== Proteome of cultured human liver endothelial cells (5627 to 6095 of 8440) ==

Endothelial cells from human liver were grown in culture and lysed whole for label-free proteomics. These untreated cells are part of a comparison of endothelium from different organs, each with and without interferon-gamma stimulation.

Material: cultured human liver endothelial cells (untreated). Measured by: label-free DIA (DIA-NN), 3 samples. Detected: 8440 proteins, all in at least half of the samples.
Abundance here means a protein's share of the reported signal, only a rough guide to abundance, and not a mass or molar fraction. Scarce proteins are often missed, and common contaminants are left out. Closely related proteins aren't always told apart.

Symbol,Description,Amount (ppm)
BSCL2,Seipin,7.7
DNAJB2,DnaJ homolog subfamily B member 2,7.7
FAM89B,Leucine repeat adapter protein 25,7.7
NT5DC3,5'-nucleotidase domain-containing protein 3,7.7
HPSE,Heparanase,7.7
CTDNEP1,CTD nuclear envelope phosphatase 1,7.7
MELTF,Melanotransferrin,7.7
GALC,Galactocerebrosidase,7.7
IRAK1,Interleukin-1 receptor-associated kinase 1,7.7
GIMAP2,GTPase IMAP family member 2,7.7
AEBP1,Adipocyte enhancer-binding protein 1,7.7
ZWILCH,Protein zwilch homolog,7.7
ZDHHC20,Palmitoyltransferase ZDHHC20,7.7
VEZT,Vezatin,7.7
RFLNB,Refilin-B,7.7
WAPL,Wings apart-like protein homolog,7.7
OAS2,2'-5'-oligoadenylate synthase 2,7.7
TERF2,Telomeric repeat-binding factor 2,7.7
AKAP1,"A-kinase anchor protein 1, mitochondrial",7.7
COPRS,Coordinator of PRMT5 and differentiation stimulator,7.7
MALSU1,Mitochondrial assembly of ribosomal large subunit protein 1,7.7
DOCK10,Dedicator of cytokinesis protein 10,7.7
PRMT3,Protein arginine N-methyltransferase 3,7.6
MZT1,Mitotic-spindle organizing protein 1,7.6
ORC3,Origin recognition complex subunit 3,7.6
INO80E,INO80 complex subunit E,7.6
CCDC61,Centrosomal protein CCDC61,7.6
THADA,tRNA (32-2'-O)-methyltransferase regulator THADA,7.6
ANAPC4,Anaphase-promoting complex subunit 4,7.6
TAF10,Transcription initiation factor TFIID subunit 10,7.6
APBB2,Amyloid beta precursor protein binding family B member 2,7.6
LMCD1,LIM and cysteine-rich domains protein 1,7.6
NFATC2IP,NFATC2-interacting protein,7.6
PTPMT1,Phosphatidylglycerophosphatase and protein-tyrosine phosphatase 1,7.6
POMK,Protein O-mannose kinase,7.6
EPG5,Ectopic P granules protein 5 homolog,7.6
CDKN1B,Cyclin-dependent kinase inhibitor 1B,7.6
CLN3,Battenin,7.6
SLCO2A1,Solute carrier organic anion transporter family member 2A1,7.6
MON1B,Vacuolar fusion protein MON1 homolog B,7.6
VPS50,Syndetin,7.6
UTP25,U3 small nucleolar RNA-associated protein 25 homolog,7.6
F2R,Proteinase-activated receptor 1,7.6
RNF166,E3 ubiquitin-protein ligase RNF166,7.6
ZFAND6,AN1-type zinc finger protein 6,7.6
FAM133B,Protein FAM133B,7.6
GEMIN2,Gem-associated protein 2,7.6
TDP1,Tyrosyl-DNA phosphodiesterase 1,7.6
TAF9/TAF9B,Transcription initiation factor TFIID subunit 9,7.6
LDLRAP1,Low density lipoprotein receptor adapter protein 1,7.6
KIAA1671,Uncharacterized protein KIAA1671,7.6
LRCH4,Leucine-rich repeat and calponin homology domain-containing protein 4,7.5
RIOK2,Serine/threonine-protein kinase RIO2,7.5
CIC,Protein capicua homolog,7.5
PRKAR1B,cAMP-dependent protein kinase type I-beta regulatory subunit,7.5
SLC35B1,Solute carrier family 35 member B1,7.5
KIAA0319L,Dyslexia-associated protein KIAA0319-like protein,7.5
TTI2,TELO2-interacting protein 2,7.5
ZNF330,Zinc finger protein 330,7.5
MNAT1,CDK-activating kinase assembly factor MAT1,7.5
PLXNA3,Plexin-A3,7.5
BORCS8,BLOC-1-related complex subunit 8,7.5
VAT1L,Synaptic vesicle membrane protein VAT-1 homolog-like,7.5
TDRD7,Tudor domain-containing protein 7,7.5
RNF7,RING-box protein 2,7.5
KIF3A,Kinesin-like protein KIF3A,7.5
POLB,DNA polymerase beta,7.5
SPTY2D1,Protein SPT2 homolog,7.5
DICER1,Endoribonuclease Dicer,7.5
RBMXL1,"RNA binding motif protein, X-linked-like-1",7.5
VANGL1,Vang-like protein 1,7.5
TRMU,Mitochondrial tRNA-specific 2-thiouridylase 1,7.4
GDF3,Growth/differentiation factor 3,7.4
GEMIN7,Gem-associated protein 7,7.4
TMEM68,DGAT1/2-independent enzyme synthesizing storage lipids,7.4
GPAT4,Glycerol-3-phosphate acyltransferase 4,7.4
CDK16,Cyclin-dependent kinase 16,7.4
WASF3,Actin-binding protein WASF3,7.4
MAD2L1,Mitotic spindle assembly checkpoint protein MAD2A,7.4
EDEM2,ER degradation-enhancing alpha-mannosidase-like protein 2,7.4
C5orf24,UPF0461 protein C5orf24,7.4
PREX2,"Phosphatidylinositol 3,4,5-trisphosphate-dependent Rac exchanger 2 protein",7.4
TBPL1,TATA box-binding protein-like 1,7.4
STK17A,Serine/threonine-protein kinase 17A,7.4
LHPP,Phospholysine phosphohistidine inorganic pyrophosphate phosphatase,7.4
PEX3,Peroxisomal biogenesis factor 3,7.4
SLC25A46,Mitochondrial outer membrane protein SLC25A46,7.4
CDKN2AIPNL,CDKN2AIP N-terminal-like protein,7.4
BPTF,Nucleosome-remodeling factor subunit BPTF,7.4
DDX10,Probable ATP-dependent RNA helicase DDX10,7.4
ARSK,Arylsulfatase K,7.4
MID1,E3 ubiquitin-protein ligase Midline-1,7.3
ARHGAP27,Rho GTPase-activating protein 27,7.3
SERPING1,Plasma protease C1 inhibitor,7.3
CDK19,Cyclin-dependent kinase 19,7.3
OTUD7B,OTU domain-containing protein 7B,7.3
SRGAP1,SLIT-ROBO Rho GTPase-activating protein 1,7.3
GIGYF1,GRB10-interacting GYF protein 1,7.3
MICU2,"Calcium uptake protein 2, mitochondrial",7.3
ACVR1,Activin receptor type-1,7.3
HEATR5B,HEAT repeat-containing protein 5B,7.3
D2HGDH,"D-2-hydroxyglutarate dehydrogenase, mitochondrial",7.3
MLIP,Muscular LMNA-interacting protein,7.3
EDIL3,EGF-like repeat and discoidin I-like domain-containing protein 3,7.3
HDAC4,Histone deacetylase 4,7.3
MRPS14,Small ribosomal subunit protein uS14m,7.3
TBC1D2,TBC1 domain family member 2A,7.3
TAMALIN,Protein TAMALIN,7.3
BORCS7,BLOC-1-related complex subunit 7,7.3
FAM219A,Protein FAM219A,7.3
TUBB1,Tubulin beta-1 chain,7.3
GABPB1,GA-binding protein subunit beta-1,7.3
BAG1,BAG family molecular chaperone regulator 1,7.3
MMP15,Matrix metalloproteinase-15,7.3
KLHL18,Kelch-like protein 18,7.3
TRMT61B,"tRNA (adenine(58)-N(1))-methyltransferase, mitochondrial",7.3
ZNF830,Zinc finger protein 830,7.3
AAR2,Protein AAR2 homolog,7.3
SLC25A19,Mitochondrial thiamine pyrophosphate carrier,7.3
SAMD4B,Protein Smaug homolog 2,7.2
STS,Steryl-sulfatase,7.2
FAM20B,Glycosaminoglycan xylosylkinase,7.2
GTF2H1,General transcription factor IIH subunit 1,7.2
ERRFI1,ERBB receptor feedback inhibitor 1,7.2
NDEL1,Nuclear distribution protein nudE-like 1,7.2
SDHAF2,"Succinate dehydrogenase assembly factor 2, mitochondrial",7.2
PIGO,"GPI ethanolamine phosphate transferase 3, catalytic subunit",7.2
PRKCI,Protein kinase C iota type,7.2
THNSL1,Threonine synthase-like 1,7.2
SUMO3,Small ubiquitin-related modifier 3,7.2
XYLB,Xylulose kinase,7.2
CRYBG3,Very large A-kinase anchor protein,7.2
PKN3,Serine/threonine-protein kinase N3,7.2
SMAD5,Mothers against decapentaplegic homolog 5,7.2
MEN1,Menin,7.2
FCHSD1,F-BAR and double SH3 domains protein 1,7.2
ARHGAP26,Rho GTPase-activating protein 26,7.2
NEK6,Serine/threonine-protein kinase Nek6,7.2
BRAF,Serine/threonine-protein kinase B-raf,7.1
ASDURF,ASNSD1 upstream open reading frame protein,7.1
MCOLN1,Mucolipin-1,7.1
WWC3,Protein WWC3,7.1
SFT2D3,Vesicle transport protein SFT2C,7.1
SETD1A,Histone-lysine N-methyltransferase SETD1A,7.1
NBEAL2,Neurobeachin-like protein 2,7.1
COMTD1,Catechol O-methyltransferase domain-containing protein 1,7.1
GTPBP6,Putative GTP-binding protein 6,7.1
MKI67,Proliferation marker protein Ki-67,7.1
NME6,Nucleoside diphosphate kinase 6,7.1
NUDT1,Oxidized purine nucleoside triphosphate hydrolase,7.1
LRRC41,Leucine-rich repeat-containing protein 41,7.1
TMEM35B,Transmembrane protein 35B,7.1
BCL7A,B-cell CLL/lymphoma 7 protein family member A,7.1
KYAT1,Kynurenine--oxoglutarate transaminase 1,7.1
PCDHGB7,Protocadherin gamma-B7,7.1
SSBP3,Single-stranded DNA-binding protein 3,7.1
SPIN1,Spindlin-1,7.1
RABL2A/RABL2B,Rab-like protein 2A,7.1
YRDC,Threonylcarbamoyl-AMP synthase,7.1
NCOR1,Nuclear receptor corepressor 1,7.1
OLFML3,Olfactomedin-like protein 3,7.1
ACP5,Tartrate-resistant acid phosphatase type 5,7
DUS2,tRNA-dihydrouridine(20) synthase [NAD(P)+]-like,7
OSBPL2,Oxysterol-binding protein-related protein 2,7
SHARPIN,Sharpin,7
MED12,Mediator of RNA polymerase II transcription subunit 12,7
TOMM40L,Mitochondrial import receptor subunit TOM40B,7
SIRT3,"NAD-dependent protein deacetylase sirtuin-3, mitochondrial",7
GTF2H4,General transcription factor IIH subunit 4,7
RNF25,E3 ubiquitin-protein ligase RNF25,7
TBC1D8B,TBC1 domain family member 8B,7
DHX33,ATP-dependent RNA helicase DHX33,7
GORASP1,Golgi reassembly-stacking protein 1,7
BICD1,Protein bicaudal D homolog 1,7
INTS15,Integrator complex subunit 15,7
MGAT4B,"Alpha-1,3-mannosyl-glycoprotein 4-beta-N-acetylglucosaminyltransferase B",7
RAB6B,Ras-related protein Rab-6B,7
PRAG1,Inactive tyrosine-protein kinase PRAG1,7
PIP5K1A,Phosphatidylinositol 4-phosphate 5-kinase type-1 alpha,7
TRPC4AP,Short transient receptor potential channel 4-associated protein,7
RCOR1,REST corepressor 1,7
RNF170,E3 ubiquitin-protein ligase RNF170,7
COX16,"Cytochrome c oxidase assembly protein COX16 homolog, mitochondrial",7
SMURF2,E3 ubiquitin-protein ligase SMURF2,7
QNG1,Queuosine 5'-phosphate N-glycosylase/hydrolase,7
MED16,Mediator of RNA polymerase II transcription subunit 16,7
TUT7,Terminal uridylyltransferase 7,7
DCAF6,DDB1- and CUL4-associated factor 6,7
MPZL2,Myelin protein zero-like protein 2,7
AGPAT4,1-acyl-sn-glycerol-3-phosphate acyltransferase delta,7
COX11,"Cytochrome c oxidase assembly protein COX11, mitochondrial",7
WDR7,WD repeat-containing protein 7,7
L2HGDH,"L-2-hydroxyglutarate dehydrogenase, mitochondrial",7
PPP3CB,Serine/threonine-protein phosphatase 2B catalytic subunit beta isoform,7
ATG2B,Autophagy-related protein 2 homolog B,6.9
MAP3K20,Mitogen-activated protein kinase kinase kinase 20,6.9
TMEM9B,Transmembrane protein 9B,6.9
PDCD2L,Programmed cell death protein 2-like,6.9
RPS6KA5,Ribosomal protein S6 kinase alpha-5,6.9
WDFY3,WD repeat and FYVE domain-containing protein 3,6.9
SPEN,Msx2-interacting protein,6.9
ELAVL2,ELAV-like protein 2,6.9
MED20,Mediator of RNA polymerase II transcription subunit 20,6.9
OSBPL11,Oxysterol-binding protein-related protein 11,6.9
HINT3,Adenosine 5'-monophosphoramidase HINT3,6.9
SPPL2B,Signal peptide peptidase-like 2B,6.9
WASF1,Actin-binding protein WASF1,6.9
ST3GAL6,"Type 2 lactosamine alpha-2,3-sialyltransferase",6.9
ZMYND11,Zinc finger MYND domain-containing protein 11,6.9
C1R,Complement C1r subcomponent,6.9
CTCF,Transcriptional repressor CTCF,6.9
MGME1,Mitochondrial genome maintenance exonuclease 1,6.9
EHBP1,EH domain-binding protein 1,6.9
CUL7,Cullin-7,6.9
MBD1,Methyl-CpG-binding domain protein 1,6.9
SAMD9,Sterile alpha motif domain-containing protein 9,6.8
ZC3H13,Zinc finger CCCH domain-containing protein 13,6.8
MAP3K4,Mitogen-activated protein kinase kinase kinase 4,6.8
CLDND1,Claudin domain-containing protein 1,6.8
XYLT2,Xylosyltransferase 2,6.8
USP28,Ubiquitin carboxyl-terminal hydrolase 28,6.8
WBP4,WW domain-binding protein 4,6.8
LRRC14,Leucine-rich repeat-containing protein 14,6.8
MZT2A,Mitotic-spindle organizing protein 2A,6.8
BNIP3L,BCL2/adenovirus E1B 19 kDa protein-interacting protein 3-like,6.8
SLC26A11,Sodium-independent sulfate anion transporter,6.8
TMEM126B,"Complex I assembly factor TMEM126B, mitochondrial",6.8
URGCP,Up-regulator of cell proliferation,6.8
SZRD1,SUZ RNA-binding domain-containing,6.8
CAAP1,Caspase activity and apoptosis inhibitor 1,6.8
STX17,Syntaxin-17,6.8
SNX24,Sorting nexin-24,6.8
SLC37A4,Glucose-6-phosphate exchanger SLC37A4,6.8
ERCC1,DNA excision repair protein ERCC-1,6.8
DDX60,Probable ATP-dependent RNA helicase DDX60,6.8
FAM120C,Constitutive coactivator of PPAR-gamma-like protein 2,6.8
SDE2,Splicing regulator SDE2,6.8
BIRC2,Baculoviral IAP repeat-containing protein 2,6.8
POLA1,DNA polymerase alpha catalytic subunit,6.8
PBK,Lymphokine-activated killer T-cell-originated protein kinase,6.8
KDM5B,Lysine-specific demethylase 5B,6.7
SOS1,Son of sevenless homolog 1,6.7
TMEM131,Transmembrane protein 131,6.7
C6orf89,Bombesin receptor-activated protein C6orf89,6.7
TATDN3,Deoxyribonuclease TATDN3,6.7
CNEP1R1,Nuclear envelope phosphatase-regulatory subunit 1,6.7
NEGR1,Neuronal growth regulator 1,6.7
RALGPS2,Ras-specific guanine nucleotide-releasing factor RalGPS2,6.7
CA5B,"Carbonic anhydrase 5B, mitochondrial",6.7
IRF2BP1,Interferon regulatory factor 2-binding protein 1,6.7
ZDHHC8,Palmitoyltransferase ZDHHC8,6.7
OGFOD3,2-oxoglutarate and iron-dependent oxygenase domain-containing protein 3,6.7
PRKAG2,5'-AMP-activated protein kinase subunit gamma-2,6.7
ARHGAP5,Rho GTPase-activating protein 5,6.7
RRM2,Ribonucleoside-diphosphate reductase subunit M2,6.7
STARD7,"StAR-related lipid transfer protein 7, mitochondrial",6.7
ANKRD13D,Ankyrin repeat domain-containing protein 13D,6.7
SMG7,Nonsense-mediated mRNA decay factor SMG7,6.7
TAF5,Transcription initiation factor TFIID subunit 5,6.7
TRAF7,E3 ubiquitin-protein ligase TRAF7,6.7
CENPB,Major centromere autoantigen B,6.7
GMIP,GEM-interacting protein,6.7
ATF7,Cyclic AMP-dependent transcription factor ATF-7,6.7
USP16,Ubiquitin carboxyl-terminal hydrolase 16,6.7
WAC,WW domain-containing adapter protein with coiled-coil,6.7
ETNK1,Ethanolamine kinase 1,6.7
TNFRSF1A,Tumor necrosis factor receptor superfamily member 1A,6.7
MTHFS,5-formyltetrahydrofolate cyclo-ligase,6.7
ERCC6L,DNA excision repair protein ERCC-6-like,6.6
MON1A,Vacuolar fusion protein MON1 homolog A,6.6
TTC17,Tetratricopeptide repeat protein 17,6.6
CHKA,Choline kinase alpha,6.6
MED31,Mediator of RNA polymerase II transcription subunit 31,6.6
SECISBP2L,Selenocysteine insertion sequence-binding protein 2-like,6.6
C2CD2,C2 domain-containing protein 2,6.6
NDUFV3,"NADH dehydrogenase [ubiquinone] flavoprotein 3, mitochondrial",6.6
MMAA,"Methylmalonic aciduria type A protein, mitochondrial",6.6
SLC6A6,Sodium- and chloride-dependent taurine transporter,6.6
TAF8,Transcription initiation factor TFIID subunit 8,6.6
CNST,Consortin,6.6
SDR39U1,Epimerase family protein SDR39U1,6.6
SOX18,Transcription factor SOX-18,6.6
CERS6,Ceramide synthase 6,6.6
UBAC1,Ubiquitin-associated domain-containing protein 1,6.6
ABCB10,"ATP-binding cassette sub-family B member 10, mitochondrial",6.6
CEP41,Centrosomal protein of 41 kDa,6.6
GPRC5A,Retinoic acid-induced protein 3,6.6
OSBPL1A,Oxysterol-binding protein-related protein 1,6.5
CCDC181,Coiled-coil domain-containing protein 181,6.5
FAM174B,Membrane protein FAM174B,6.5
PHKA2,"Phosphorylase b kinase regulatory subunit alpha, liver isoform",6.5
TDRD3,Tudor domain-containing protein 3,6.5
UNC13B,Protein unc-13 homolog B,6.5
IDS,Iduronate 2-sulfatase,6.5
TTL,Tubulin--tyrosine ligase,6.5
GPSM3,G-protein-signaling modulator 3,6.5
SMARCAL1,SWI/SNF-related matrix-associated actin-dependent regulator of chromatin subfamily A-like protein 1,6.5
GPR89A/GPR89B,Golgi pH regulator A,6.5
IVNS1ABP,Influenza virus NS1A-binding protein,6.5
CCDC51,Mitochondrial potassium channel,6.5
CTH,Cystathionine gamma-lyase,6.5
OSMR,Oncostatin-M-specific receptor subunit beta,6.5
PLPP6,Polyisoprenoid diphosphate/phosphate phosphohydrolase PLPP6,6.5
HMGN5,High mobility group nucleosome-binding domain-containing protein 5,6.5
ITPK1,Inositol-tetrakisphosphate 1-kinase,6.5
HEMK2,Methyltransferase HEMK2,6.5
PCF11,Pre-mRNA cleavage complex 2 protein Pcf11,6.5
NAA38,"N-alpha-acetyltransferase 38, NatC auxiliary subunit",6.5
RARS2,"Probable arginine--tRNA ligase, mitochondrial",6.5
NEDD1,Protein NEDD1,6.5
MICA,MHC class I polypeptide-related sequence A,6.5
NUDT18,8-oxo-dGDP phosphatase NUDT18,6.5
KAT7,Histone acetyltransferase KAT7,6.5
PBX2,Pre-B-cell leukemia transcription factor 2,6.5
GAN,Gigaxonin,6.5
TSPYL5,Testis-specific Y-encoded-like protein 5,6.5
ENPP4,Bis(5'-adenosyl)-triphosphatase ENPP4,6.5
TMEM51,Transmembrane protein 51,6.5
KATNB1,Katanin p80 WD40 repeat-containing subunit B1,6.5
ESF1,ESF1 homolog,6.5
SH2B3,SH2B adapter protein 3,6.5
CREBBP,CREB-binding protein,6.4
MET,Hepatocyte growth factor receptor,6.4
RBM45,RNA-binding protein 45,6.4
TMEM41A,Transmembrane protein 41A,6.4
RBSN,Rabenosyn-5,6.4
ANAPC2,Anaphase-promoting complex subunit 2,6.4
PUS10,tRNA pseudouridine synthase Pus10,6.4
DHRS11,Dehydrogenase/reductase SDR family member 11,6.4
RBM41,RNA-binding protein 41,6.4
FBXO42,F-box only protein 42,6.4
RTN1,Reticulon-1,6.4
WDR59,GATOR2 complex protein WDR59,6.4
CTDSPL2,CTD small phosphatase-like protein 2,6.4
PROSER2,Proline and serine-rich protein 2,6.4
TAL1,T-cell acute lymphocytic leukemia protein 1,6.4
ZBTB10,Zinc finger and BTB domain-containing protein 10,6.4
CYB561A3,Lysosomal membrane ascorbate-dependent ferrireductase CYB561A3,6.4
FASTKD2,"FAST kinase domain-containing protein 2, mitochondrial",6.4
CYTH2,Cytohesin-2,6.4
ARHGEF37,Rho guanine nucleotide exchange factor 37,6.4
ADPRH,ADP-ribosylhydrolase ARH1,6.4
RGP1,RAB6A-GEF complex partner protein 2,6.4
KHNYN,Protein KHNYN,6.4
CEP85,Centrosomal protein of 85 kDa,6.4
GAS2L1,GAS2-like protein 1,6.4
PRUNE2,Protein prune homolog 2,6.4
RHBDD1,Rhomboid-related protein 4,6.4
PNKD,Probable thioesterase PNKD,6.4
TREX1,Three-prime repair exonuclease 1,6.4
THEM4,Acyl-coenzyme A thioesterase THEM4,6.3
PDE3A,"cGMP-inhibited 3',5'-cyclic phosphodiesterase 3A",6.3
SLC38A1,Sodium-coupled neutral amino acid symporter 1,6.3
CCNH,Cyclin-H,6.3
MTERF4,"Transcription termination factor 4, mitochondrial",6.3
CHD8,Chromodomain-helicase-DNA-binding protein 8,6.3
UQCC4,Ubiquinol-cytochrome c reductase complex assembly factor 4,6.3
SETX,Probable helicase senataxin,6.3
ST7,Suppressor of tumorigenicity 7 protein,6.3
APTX,Aprataxin,6.3
GRAMD4,GRAM domain-containing protein 4,6.3
RNF113A,E3 ubiquitin-protein ligase RNF113A,6.3
MTRR,Methionine synthase reductase,6.3
RPS6KA1,Ribosomal protein S6 kinase alpha-1,6.3
TECPR2,Tectonin beta-propeller repeat-containing protein 2,6.3
WIZ,Protein Wiz,6.3
ACBD5,Acyl-CoA-binding domain-containing protein 5,6.3
SGSM3,Small G protein signaling modulator 3,6.3
TTC5,Tetratricopeptide repeat protein 5,6.3
ID1,DNA-binding protein inhibitor ID-1,6.3
NABP2,SOSS complex subunit B1,6.3
CDK12,Cyclin-dependent kinase 12,6.3
EMC9,ER membrane protein complex subunit 9,6.3
POMGNT2,"Protein O-linked-mannose beta-1,4-N-acetylglucosaminyltransferase 2",6.3
CASP2,Caspase-2,6.3
DAB2IP,Disabled homolog 2-interacting protein,6.3
DDA1,DET1- and DDB1-associated protein 1,6.3
CUEDC2,CUE domain-containing protein 2,6.3
SLC2A10,"Solute carrier family 2, facilitated glucose transporter member 10",6.3
AQP1,Aquaporin-1,6.3
PCIF1,mRNA (2'-O-methyladenosine-N(6)-)-methyltransferase,6.3
FGD1,"FYVE, RhoGEF and PH domain-containing protein 1",6.3
NHEJ1,Non-homologous end-joining factor 1,6.3
STARD10,START domain-containing protein 10,6.3
NFYA,Nuclear transcription factor Y subunit alpha,6.3
MRPS18C,Small ribosomal subunit protein bS18m,6.3
TENM3,Teneurin-3,6.2
MSMO1,Methylsterol monooxygenase 1,6.2
TUBGCP5,Gamma-tubulin complex component 5,6.2
ZDHHC14,Palmitoyltransferase ZDHHC14,6.2
FAM98C,Protein FAM98C,6.2
N4BP1,NEDD4-binding protein 1,6.2
JUND,Transcription factor JunD,6.2
MMADHC,Cobalamin trafficking protein CblD,6.2
DHRS3,Short-chain dehydrogenase/reductase 3,6.2
ATG4A,Cysteine protease ATG4A,6.2
EFCAB14,EF-hand calcium-binding domain-containing protein 14,6.2
CYSTM1,Cysteine-rich and transmembrane domain-containing protein 1,6.2
PISD,"Phosphatidylserine decarboxylase proenzyme, mitochondrial",6.2
RBM24/RBM38,RNA-binding protein 24,6.2
ZFYVE9,Zinc finger FYVE domain-containing protein 9,6.2
CHD7,Chromodomain-helicase-DNA-binding protein 7,6.2
AKAP10,"A-kinase anchor protein 10, mitochondrial",6.2
PRUNE1,Exopolyphosphatase PRUNE1,6.2
GARRE1,Granule associated Rac and RHOG effector protein 1,6.2
PCDHGC3,Protocadherin gamma-C3,6.2
MVB12B,Multivesicular body subunit 12B,6.2
BOLA3,BolA-like protein 3,6.2
LBH,Protein LBH,6.2
CENPC,Centromere protein C,6.2
HDHD3,Haloacid dehalogenase-like hydrolase domain-containing protein 3,6.2
MORF4L2,Mortality factor 4-like protein 2,6.2
MARF1,Meiosis regulator and mRNA stability factor 1,6.2
FBXO44,F-box only protein 44,6.2
CLK3,Dual specificity protein kinase CLK3,6.2
ZNF609,Zinc finger protein 609,6.2
HDAC3,Histone deacetylase 3,6.1
MED8,Mediator of RNA polymerase II transcription subunit 8,6.1
SH3RF3,E3 ubiquitin-protein ligase SH3RF3,6.1
CCNT1,Cyclin-T1,6.1
CDC42EP3,Cdc42 effector protein 3,6.1
EIF4ENIF1,Eukaryotic translation initiation factor 4E transporter,6.1
GMEB2,Glucocorticoid modulatory element-binding protein 2,6.1
MTX3,Metaxin-3,6.1
SP140L,Nuclear body protein SP140-like protein,6.1
FBXO38,F-box only protein 38,6.1
DRAM2,DNA damage-regulated autophagy modulator protein 2,6.1
PRMT9,Protein arginine N-methyltransferase 9,6.1
SPIRE1,Protein spire homolog 1,6.1
SLC23A2,Solute carrier family 23 member 2,6.1
ARHGAP21,Rho GTPase-activating protein 21,6.1
SYF2,Pre-mRNA-splicing factor SYF2,6.1
TRAPPC10,Trafficking protein particle complex subunit 10,6.1
DYNLT3,Dynein light chain Tctex-type 3,6.1
CHSY1,Chondroitin sulfate synthase 1,6.1
TEX30,Testis-expressed protein 30,6.1
DMXL1,DmX-like protein 1,6.1
TSPYL1,Testis-specific Y-encoded-like protein 1,6.1
KTI12,Protein KTI12 homolog,6.1
CENPT,Centromere protein T,6.1
LYSMD3,LysM and putative peptidoglycan-binding domain-containing protein 3,6.1
ARHGAP12,Rho GTPase-activating protein 12,6.1
FURIN,Furin,6.1
CCDC167,Coiled-coil domain-containing protein 167,6
NUP42,Nucleoporin NUP42,6
BRD1,Bromodomain-containing protein 1,6
GDAP1,Ganglioside-induced differentiation-associated protein 1,6
DGKZ,Diacylglycerol kinase zeta,6
SPAG1,Sperm-associated antigen 1,6
AP5S1,AP-5 complex subunit sigma-1,6
SIN3B,Paired amphipathic helix protein Sin3b,6
MPHOSPH8,M-phase phosphoprotein 8,6
RTKN,Rhotekin,6
KIF3C/KIF3B,Kinesin-like protein KIF3C,6
SLC25A17,Peroxisomal membrane protein PMP34,6
SLC9A6,Sodium/hydrogen exchanger 6,6
PDK2,"[Pyruvate dehydrogenase (acetyl-transferring)] kinase isozyme 2, mitochondrial",6
SH3PXD2A,SH3 and PX domain-containing protein 2A,6
ZEB1,Zinc finger E-box-binding homeobox 1,6
TYW5,tRNA wybutosine-synthesizing protein 5,5.9
FDX2,"Ferredoxin-2, mitochondrial",5.9
CACUL1,CDK2-associated and cullin domain-containing protein 1,5.9
FBXW9,F-box/WD repeat-containing protein 9,5.9
ZNF800,Zinc finger protein 800,5.9
KMT2D,Histone-lysine N-methyltransferase 2D,5.9
ACTR8,Actin-related protein 8,5.9
SLC25A32,Solute carrier family 25 member 32,5.9
FBXO2,F-box only protein 2,5.9
EPHA4,Ephrin type-A receptor 4,5.9